# Glycine max WPP domain-containing protein (LOC100785942)

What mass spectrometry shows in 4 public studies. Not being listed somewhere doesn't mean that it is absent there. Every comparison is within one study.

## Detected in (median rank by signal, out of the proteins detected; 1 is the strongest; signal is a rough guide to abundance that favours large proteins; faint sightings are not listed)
  radicle  #1500 of 3100 (1 study)
  alternative protein food  #2000 of 4300 (1 study)
  root  #2700 of 5500 (1 study)
  leaf  #4000 of 7200 (1 study)